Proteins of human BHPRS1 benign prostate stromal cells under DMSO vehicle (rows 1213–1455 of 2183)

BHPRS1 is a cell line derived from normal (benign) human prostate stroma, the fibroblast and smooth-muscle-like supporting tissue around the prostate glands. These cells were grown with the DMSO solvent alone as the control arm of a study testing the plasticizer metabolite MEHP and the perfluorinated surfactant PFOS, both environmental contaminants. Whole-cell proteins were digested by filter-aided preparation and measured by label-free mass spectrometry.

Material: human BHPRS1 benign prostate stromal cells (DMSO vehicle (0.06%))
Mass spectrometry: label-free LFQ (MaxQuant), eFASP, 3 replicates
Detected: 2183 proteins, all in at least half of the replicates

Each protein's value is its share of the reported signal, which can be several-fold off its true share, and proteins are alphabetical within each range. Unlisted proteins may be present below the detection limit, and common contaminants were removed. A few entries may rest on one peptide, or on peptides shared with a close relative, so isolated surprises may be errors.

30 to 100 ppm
ATP-binding cassette sub-family C member 4 (ABCC4); ATP-binding cassette sub-family F member 2 (ABCF2); Golgi resident protein GCP60 (ACBD3); Acyl-coenzyme A thioesterase 1 (ACOT1); Low molecular weight phosphotyrosine protein phosphatase (ACP1); Actin-like protein 6A (ACTL6A); Gamma-adducin (ADD3); Acireductone dioxygenase (ADI1); Proteasomal ubiquitin receptor ADRM1 (ADRM1); AH receptor-interacting protein (AIP); Aflatoxin B1 aldehyde reductase member 2 (AKR7A2); Aldehyde dehydrogenase X, mitochondrial (ALDH1B1); Fructose-bisphosphate aldolase C (ALDOC); Rho guanine nucleotide exchange factor 1 (ARHGEF1); ADP-ribosylation factor-like protein 3 (ARL3); PRA1 family protein 3 (ARL6IP5); Atlastin-3 (ATL3); Copper transport protein ATOX1 (ATOX1); ATP synthase F(0) complex subunit f, mitochondrial (ATP5MF); V-type proton ATPase subunit d 1 (ATP6V0D1); V-type proton ATPase subunit G 1 (ATP6V1G1); Coiled-coil domain-containing protein 71L (CCDC71L).
Anamorsin (CIAPIN1); Cytoskeleton-associated protein 5 (CKAP5); Clathrin interactor 1 (CLINT1); Putative lipid scramblase CLPTM1 (CLPTM1); Catechol O-methyltransferase (COMT); COP9 signalosome complex subunit 6 (COPS6); Adapter molecule crk (CRK); Cathepsin Z (CTSZ); Probable ATP-dependent RNA helicase DDX27 (DDX27); Density-regulated protein (DENR); Protein diaphanous homolog 1 (DIAPH1); DnaJ homolog subfamily C member 13 (DNAJC13); DnaJ homolog subfamily C member 5 (DNAJC5); DnaJ homolog subfamily C member 7 (DNAJC7); Dynamin-1-like protein (DNM1L); Dolichol-phosphate mannosyltransferase subunit 1 (DPM1); Dipeptidyl peptidase 4 (DPP4); Thymidylate kinase (DTYMK); Dual specificity protein phosphatase 3 (DUSP3); Cytoplasmic dynein 1 light intermediate chain 1 (DYNC1LI1); Dynein light chain 1, cytoplasmic (DYNLL1); Probable rRNA-processing protein EBP2 (EBNA1BP2).
Enoyl-CoA delta isomerase 1, mitochondrial (ECI1); Enoyl-CoA delta isomerase 2 (ECI2); Eukaryotic translation initiation factor 2A (EIF2A); Eukaryotic translation initiation factor 4E (EIF4E); ER membrane protein complex subunit 1 (EMC1); Gamma-enolase (ENO2); Endoplasmic reticulum aminopeptidase 1 (ERAP1); Endoplasmic reticulum aminopeptidase 2 (ERAP2); ELKS/Rab6-interacting/CAST family member 1 (ERC1); Persulfide dioxygenase ETHE1, mitochondrial (ETHE1); FAS-associated factor 2 (FAF2); Protein FAM98A (FAM98A); Fermitin family homolog 2 (FERMT2); Four and a half LIM domains protein 1 (FHL1); Peptidyl-prolyl cis-trans isomerase FKBP11 (FKBP11); Flotillin-2 (FLOT2); pre-rRNA 2'-O-ribose RNA methyltransferase FTSJ3 (FTSJ3); RNA-binding protein FXR1 (FXR1); UDP-glucose 4-epimerase (GALE); Galactokinase (GALK1); Rab GDP dissociation inhibitor alpha (GDI1); Gamma-glutamylcyclotransferase (GGCT).
Beta-galactosidase (GLB1); Mannose-1-phosphate guanylyltransferase catalytic subunit beta (GMPPB); Guanine nucleotide-binding protein subunit alpha-13 (GNA13); Phospholipid hydroperoxide glutathione peroxidase GPX4 (GPX4); Glycogenin-1 (GYG1); Histone H1.10 (H1-10); Histone H1.3 (H1-3); Host cell factor 1 (HCFC1); Heme-binding protein 2 (HEBP2); HLA class I histocompatibility antigen, C alpha chain (HLA-C); High mobility group protein HMGI-C (HMGA2); Non-histone chromosomal protein HMG-14 (HMGN1); Heterogeneous nuclear ribonucleoprotein H2 (HNRNPH2); Hydroxysteroid dehydrogenase-like protein 2 (HSDL2); Isoleucine--tRNA ligase, mitochondrial (IARS2); Insulin-degrading enzyme (IDE); Insulin-like growth factor-binding protein 5 (IGFBP5); Importin-9 (IPO9); Interferon regulatory factor 2-binding protein 2 (IRF2BP2); Integrin alpha-5 (ITGA5); KN motif and ankyrin repeat domain-containing protein 2 (KANK2); Importin subunit alpha-5 (KPNA1).
Importin subunit alpha-3 (KPNA4); La-related protein 1 (LARP1); LIM and senescent cell antigen-like-containing domain protein 1 (LIMS1); Protein lin-7 homolog C (LIN7C); LIM domain only protein 7 (LMO7); Lipoma-preferred partner (LPP); Leucine-rich repeat flightless-interacting protein 1 (LRRFIP1); U6 snRNA-associated Sm-like protein LSm3 (LSM3); Muscleblind-like protein 1 (MBNL1); DNA replication licensing factor MCM6 (MCM6); DNA replication licensing factor MCM7 (MCM7); Malignant T-cell-amplified sequence 1 (MCTS1); LRP chaperone MESD (MESD); Lactadherin (MFGE8); Malectin (MLEC); Mannosyl-oligosaccharide glucosidase (MOGS); Large ribosomal subunit protein mL43 (MRPL43); Small ribosomal subunit protein mS22 (MRPS22); Small ribosomal subunit protein mS34 (MRPS34); Metastasis-associated protein MTA2 (MTA2); MYG1 exonuclease (MYG1); N-alpha-acetyltransferase 10 (NAA10).
N-acetyl-D-glucosamine kinase (NAGK); RNA cytidine acetyltransferase (NAT10); NADH dehydrogenase [ubiquinone] 1 alpha subcomplex subunit 10, mitochondrial (NDUFA10); NADH dehydrogenase [ubiquinone] 1 alpha subcomplex subunit 13 (NDUFA13); NADH dehydrogenase [ubiquinone] 1 alpha subcomplex subunit 5 (NDUFA5); NADH dehydrogenase [ubiquinone] 1 alpha subcomplex subunit 9, mitochondrial (NDUFA9); NADH dehydrogenase [ubiquinone] iron-sulfur protein 2, mitochondrial (NDUFS2); NADH dehydrogenase [ubiquinone] iron-sulfur protein 6, mitochondrial (NDUFS6); NADH dehydrogenase [ubiquinone] flavoprotein 1, mitochondrial (NDUFV1); Glycylpeptide N-tetradecanoyltransferase 1 (NMT1); Nucleolar and coiled-body phosphoprotein 1 (NOLC1); GTPase NRas (NRAS); Nardilysin (NRDC); Nucleobindin-2 (NUCB2); NudC domain-containing protein 2 (NUDCD2); Dynamin-like GTPase OPA1, mitochondrial (OPA1); Oxysterol-binding protein 1 (OSBP); Protein kinase C and casein kinase substrate in neurons protein 2 (PACSIN2); Polyadenylate-binding protein-interacting protein 1 (PAIP1); Protein mono-ADP-ribosyltransferase PARP4 (PARP4); Platelet-derived growth factor receptor alpha (PDGFRA); Protein disulfide-isomerase A5 (PDIA5).
PDZ and LIM domain protein 5 (PDLIM5); Pyridoxal kinase (PDXK); Proline-, glutamic acid- and leucine-rich protein 1 (PELP1); Profilin-2 (PFN2); Phosphoacetylglucosamine mutase (PGM3); 14 kDa phosphohistidine phosphatase (PHPT1); Pyridoxal phosphate homeostasis protein (PLPBP); Mitochondrial-processing peptidase subunit alpha (PMPCA); Pyridoxine-5'-phosphate oxidase (PNPO); GDP-fucose protein O-fucosyltransferase 1 (POFUT1); Inorganic pyrophosphatase 2, mitochondrial (PPA2); Protein phosphatase 1G (PPM1G); Protein phosphatase 3 catalytic subunit alpha (PPP3CA); Palmitoyl-protein thioesterase 1 (PPT1); Pre-mRNA-processing factor 6 (PRPF6); Peroxiredoxin-like 2A (PRXL2A); Proteasome inhibitor PI31 subunit (PSMF1); Paraspeckle component 1 (PSPC1); Inactive tyrosine-protein kinase 7 (PTK7); Tyrosine-protein phosphatase non-receptor type 11 (PTPN11); Pituitary tumor-transforming gene 1 protein-interacting protein (PTTG1IP); Pyrroline-5-carboxylate reductase 2 (PYCR2).
Ras-related protein Rab-1B (RAB1B); Ras-related protein Rab-21 (RAB21); Ras-related protein Rab-32 (RAB32); Ras-related protein Rab-35 (RAB35); mRNA export factor RAE1 (RAE1); Ankycorbin (RAI14); Ras-related protein Ral-B (RALB); Histone-binding protein RBBP7 (RBBP7); RNA-binding protein 12 (RBM12); RNA-binding protein 25 (RBM25); RNA-binding protein 4 (RBM4); E3 ubiquitin-protein ligase RBX1 (RBX1); Protein RCC2 (RCC2); Rho-related GTP-binding protein RhoG (RHOG); RNA-binding protein with serine-rich domain 1 (RNPS1); Replication protein A 70 kDa DNA-binding subunit (RPA1); Regulation of nuclear pre-mRNA domain-containing protein 1B (RPRD1B); Ribonucleoside-diphosphate reductase large subunit (RRM1); Reticulon-1 (RTN1); Secretory carrier-associated membrane protein 1 (SCAMP1); Secretory carrier-associated membrane protein 3 (SCAMP3); Sec1 family domain-containing protein 1 (SCFD1).
SEC23-interacting protein (SEC23IP); Protein transport protein Sec24D (SEC24D); Leukocyte elastase inhibitor (SERPINB1); Plasminogen activator inhibitor 1 (SERPINE1); Splicing factor 3B subunit 6 (SF3B6); Sigma non-opioid intracellular receptor 1 (SIGMAR1); Mitochondrial glutamate carrier 1 (SLC25A22); Sodium- and chloride-dependent taurine transporter (SLC6A6); Structural maintenance of chromosomes protein 1A (SMC1A); WD40 repeat-containing protein SMU1 (SMU1); U2 small nuclear ribonucleoprotein B'' (SNRPB2); U1 small nuclear ribonucleoprotein C (SNRPC); Sorting nexin-5 (SNX5); Signal recognition particle subunit SRP54 (SRP54); Signal transducer and activator of transcription 3 (STAT3); Dolichyl-diphosphooligosaccharide--protein glycosyltransferase subunit STT3B (STT3B); E3 ubiquitin-protein ligase CHIP (STUB1); Switch-associated protein 70 (SWAP70); Tax1-binding protein 3 (TAX1BP3); Thromboxane-A synthase (TBXAS1); Transcription elongation regulator 1 (TCERG1); Transcription factor A, mitochondrial (TFAM).
Thimet oligopeptidase (THOP1); Mitochondrial import inner membrane translocase subunit Tim13 (TIMM13); Mitochondrial import inner membrane translocase subunit TIM50 (TIMM50); TIP41-like protein (TIPRL); Transmembrane 9 superfamily member 2 (TM9SF2); Transmembrane emp24 domain-containing protein 10 (TMED10); Transmembrane emp24 domain-containing protein 7 (TMED7); Transmembrane protein 214 (TMEM214); Tropomodulin-3 (TMOD3); Transportin-3 (TNPO3); Mitochondrial import receptor subunit TOM22 homolog (TOMM22); DNA topoisomerase 2-beta (TOP2B); TP53-binding protein 1 (TP53BP1); Tripeptidyl-peptidase 1 (TPP1); Translocating chain-associated membrane protein 1 (TRAM1); Thyroid receptor-interacting protein 6 (TRIP6); Elongation factor Ts, mitochondrial (TSFM); Tetraspanin-6 (TSPAN6); Tetratricopeptide repeat protein 1 (TTC1); Tubulin--tyrosine ligase-like protein 12 (TTLL12); Tubulin alpha-1C chain (TUBA1C); Uveal autoantigen with coiled-coil domains and ankyrin repeats (UACA).
Ubiquitin-like modifier-activating enzyme 6 (UBA6); Ubiquitin/ISG15-conjugating enzyme E2 L6 (UBE2L6); Ubiquilin-1 (UBQLN1); Ubiquitin-fold modifier 1 (UFM1); Uridine 5'-monophosphate synthase (UMPS); Protein unc-45 homolog A (UNC45A); Cytochrome b-c1 complex subunit 6, mitochondrial (UQCRH); Ubiquitin carboxyl-terminal hydrolase 7 (USP7); Ubiquitin carboxyl-terminal hydrolase 9X (USP9X); Vesicle-associated membrane protein 5 (VAMP5); Prefoldin subunit 3 (VBP1); Vascular cell adhesion protein 1 (VCAM1); Vitamin K epoxide reductase complex subunit 1 (VKORC1); Vacuolar protein sorting-associated protein 26A (VPS26A); Vacuolar protein sorting-associated protein 4B (VPS4B); WASH complex subunit 2A (WASHC2A); Protein wntless homolog (WLS); Exportin-7 (XPO7); Transcriptional coactivator YAP1 (YAP1); YTH domain-containing family protein 3 (YTHDF3); CAAX prenyl protease 1 homolog (ZMPSTE24); DBIRD complex subunit ZNF326 (ZNF326).
Zinc finger Ran-binding domain-containing protein 2 (ZRANB2).